Equus caballus STRN (Striatin) [A0A3Q2H6U2]

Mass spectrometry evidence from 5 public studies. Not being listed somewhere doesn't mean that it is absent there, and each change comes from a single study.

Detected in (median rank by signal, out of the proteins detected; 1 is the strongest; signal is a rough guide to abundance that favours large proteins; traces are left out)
• right ventricle: #1500 of 4600 (1 study)
• left ventricle: #1600 of 3600 (2 studies, 1400 to 1800)
• right atrium: #1800 of 3900 (2 studies, 1700 to 1900)
• myofibroblasts: #1700 of 3200 (1 study)
• left atrium: #1900 of 3800 (2 studies, 1700 to 2100)
• articular cartilage: #1900 of 3000 (1 study)
• superficial digital flexor tendon: #3100 of 4600 (1 study)